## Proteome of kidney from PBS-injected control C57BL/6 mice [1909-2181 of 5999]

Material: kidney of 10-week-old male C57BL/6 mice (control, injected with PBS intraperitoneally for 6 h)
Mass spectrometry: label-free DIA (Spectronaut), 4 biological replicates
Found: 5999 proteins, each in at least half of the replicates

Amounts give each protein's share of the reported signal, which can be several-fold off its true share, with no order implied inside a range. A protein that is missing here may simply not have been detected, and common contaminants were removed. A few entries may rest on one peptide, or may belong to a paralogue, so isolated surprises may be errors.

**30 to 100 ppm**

Abcf1
Abhd16a
Abraxas2
Ace2
Acsl4
Afm
Aga
Ahsa1
Akr1c18
Alcam
Aldh1a1
Alg10b
Ank1
Ankfy1
Ap1m2
Ap3m1
Arfgap2
Arhgef16
Arhgef7
Arl6ip5
Armc10
Arrb1
Arsb
Atp2b4
Atp6v0a1
Atp6v1c2
Blmh
Casp6
Casp8
Cav1
Ccar2
Ccdc93
Cd2ap
Cdc42bpb
Cdk5
Cfd
Chchd6
Chil3
Cldn19
Clmn
Cnn2
Cnpy2
Cope
Copg2
Cops8
Cpsf1
Csde1
Csnk2a1
Ctbp2
Ctsf
Cyrib
Czib
Dag1
Dars2
Dcakd
Ddx19a
Derl1
Dhfr
Dhrs7b
Dnajb4
Dpysl3
Echdc3
Ecsit
Eif1ax
Emc1
Enah
Eng
Enoph1
Epb41l2
Epcam
Eps15
Eps15l1
Eps8
Erlin1
Ero1a
Exoc7
F8
Fam234a
Farp1
Farsa
Fdxr
Fhl3
Fscn1
Fxr1
Gaa
Gabarapl1
Galm
Gar1
Gca
Gchfr
Gimap4
Gmpr
Gnpda2
Golga2
Gorasp2
Gramd1b
Gtf2i
H1-1
Hcfc1
Hdhd5
Hip1r
Hmgcs1
Hnrnpdl
Hpcal1
Hsd17b12
Hsd3b2
Hsd3b3
Hspa4l
Igfbp7
Impa2
Impdh2
Itih3
Kars1
Kpna6
Kras
Lars1
Lars2
Lnpep
Lrrc47
Lsm4
Lyrm4
Macf1
Man2a1
Mapk4
Mark2
Metap1
Mfn2
Mob1b/Mob1a
Mogs
Mrpl10
Mrpl21
Mrpl22
Mrpl27
Mrpl44
Mrpl47
Mrps15
Mrps2
Msi2
Myo1b
Myo5b
Ncoa5
Ndrg3
Ndufaf4
Nebl
Neu1
Nif3l1
Nploc4
Nudt12
Numb
Nup93
Nup98
Ogt
Osbpl9
Ig kappa chain V-IV region S107B (P01680)
Pacsin3
Paqr5
Parp3
Pde4c
Pdlim1
Pgpep1
Pip4k2c
Plekhf1
Plin2
Plpp1
Pomp
Ppp1r12a
Preb
Prep
Prkacb
Prkag1
Prkar2a
Prkcd
Prom1
Prrc1
Psma2
Psmb5
Psmb8
Psmd9
Psmg2
Ptgs1
Ptp4a2/Ptp4a1
Ptpn6
Ptprf
Puf60
Pygl
Pym1
Rab11fip3
Rab11fip5
Rab1b
Rab31
Rab8a
Rab9a
Rabif
Raly
Ranbp2
Rasal1
Rbbp4
Rbp4
Rbpms
Rcc2
Rdh14
Renbp
Rhot2
Rigi
Rimoc1
Rock1
Rras
Rras2
Sart3
Scamp3
Scd1
Scly
Sec23b
Selenot
Septin8
Serpinb1a
Sfxn5
Sgta
Shpk
Sin3a
Slc15a2
Slc22a8
Slc25a24
Slc25a45
Slc25a46
Slc27a1
Slc35f6
Slc44a1
Slc7a9
Slco1a6
Smarca5
Smarcc2
Smu1
Snap23/Snap25
Snca
Snrnp200
Snrnp70
Snrpb/Snrpn
Spag9
Spcs3
Srm
Srp54
Srsf9
Stat1
Stk39
Stmn1
Synpo
Tbrg4
Tes
Them4
Timm9
Tiprl
Tm9sf1
Tmem106b
Tmem160
Tmem176b
Tmem43
Tmx3
Trpm1
Txn2
Ubl5
Ubqln2
Ubr4
Uchl1
Usp4
Vps4a
Wars1
Wdr91
Xpo1
Yif1b
Ythdf3
Zbtb8os
Znf207